Title: Sister chromatid cohesion protein PDS5 homolog C (PDS5C), Arabidopsis thaliana

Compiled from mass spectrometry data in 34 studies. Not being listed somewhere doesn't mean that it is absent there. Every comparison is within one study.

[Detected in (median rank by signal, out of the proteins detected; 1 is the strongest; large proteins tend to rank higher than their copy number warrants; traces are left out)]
- embryo	#300 of 1900 (1 study)
- whole plant	#1400 of 6500 (3 studies, 1200 to 4200)
- cell suspension culture	#1300 of 4800 (1 study)
- cultured cells	#1300 of 3500 (3 studies, 1200 to 1800)
- seed	#2000 of 7800 (1 study)
- leaf	#1600 of 3700 (2 studies, 1500 to 1700)
- mature pollen	#1600 of 3700 (1 study)
- shoot	#2000 of 4400 (3 studies, 1600 to 2500)
- seedling	#2300 of 5400 (9 studies, middle half 1800 to 3000)
- root	#2500 of 5700 (6 studies, 960 to 4800)

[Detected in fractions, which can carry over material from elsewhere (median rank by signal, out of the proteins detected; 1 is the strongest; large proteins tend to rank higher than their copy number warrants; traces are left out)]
- leaf nuclei, nuclear extract	#120 of 1600 (1 study)
- inflorescence, nuclei-enriched extract	#220 of 3200 (1 study)
- leaf, cell wall	#530 of 2300 (1 study)
- seed, polysomes	#1200 of 5300 (1 study)
- seed, monosomes	#1300 of 6300 (1 study)

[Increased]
- pNHP1 line vs wild type [leaves of 28-day-old Arabidopsis thaliana plants]: 3.6-fold (n=3)
- pNHP2 line vs wild type [leaves of 28-day-old Arabidopsis thaliana plants]: 2.9-fold (n=3)
- nitrogen starvation vs control with nitrogen [Arabidopsis thaliana Col-0 plants]: 1.8-fold (n=4)

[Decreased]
- imbibed (48 h) vs after-ripened seeds, monosomal fraction [seeds of Arabidopsis thaliana accession Cvi-0]: 2.1-fold (n=3)

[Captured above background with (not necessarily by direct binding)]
- FUL-GFP pull-down vs control anti-GFP IP without FUL-GFP [anti-GFP immunoprecipitates from nuclei of inflorescence meristems of Arabidopsis thaliana 35S:AP1-GR ap1 cal plants]: quantified only in IM FUL-GFP IP (n=2)
- TRB3-GFP pull-down vs EDS1-GFP background control [anti-GFP pull-downs from nuclei-enriched extracts of leaves of transgenic Arabidopsis thaliana plants]: 2.4-fold (n=3)
- FUL-GFP pull-down vs control anti-GFP IP without FUL-GFP [anti-GFP immunoprecipitates from nuclei of stage 12-16 pistils of Arabidopsis thaliana]: quantified only in Pistil FUL-GFP IP (n=3)
- histone H2B-TurboID pull-down vs nuclear TurboID-YFP control [biotin-labelled streptavidin pull-downs from transgenic Arabidopsis thaliana seedlings expressing nuclear TurboID-YFP]: 5.5-fold (n=3)
- CHR4 pull-down vs YFP alone [GFP-trap pull-downs from nuclei of Arabidopsis thaliana shoot tissue]: 3.1-fold (n=3)

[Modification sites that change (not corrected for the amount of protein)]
- S435 and/or S436 phosphorylation (Q8GUP3): phosphite vs phosphate-starved [Arabidopsis thaliana suspension cell cultures]: 5.1-fold lower (n=3)
- S748 and/or S749 and/or S753 phosphorylation (Q8GUP3): phosphate vs phosphate-starved [Arabidopsis thaliana suspension cell cultures]: 1.9-fold lower (n=4)
- S748 and/or S749 and/or S753 phosphorylation (Q8GUP3): phosphite vs phosphate-starved [Arabidopsis thaliana suspension cell cultures]: 2.7-fold lower (n=3)
- T289 phosphorylation (Q8GUP3): phosphate vs phosphate-starved [Arabidopsis thaliana suspension cell cultures]: 23-fold higher (n=4)
- T557 phosphorylation (Q8GUP3): phosphite vs phosphate-starved [Arabidopsis thaliana suspension cell cultures]: 3.7-fold lower (n=3)